**Felis catus CB1 cannabinoid receptor-interacting protein 1 (PPP3R1)**

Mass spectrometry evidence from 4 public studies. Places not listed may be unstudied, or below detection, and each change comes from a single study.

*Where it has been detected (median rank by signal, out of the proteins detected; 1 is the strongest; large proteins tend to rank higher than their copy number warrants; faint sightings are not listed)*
- oocytes | rank 460 of 3200 (1 study)
- brain | rank 350 of 1300 (1 study)
- connective tissue | rank 700 of 1800 (1 study)
- skeletal muscle | rank 770 of 2100 (1 study)
- renal cortex | rank 1600 of 2600 (1 study)
- renal medulla | rank 1600 of 2400 (1 study)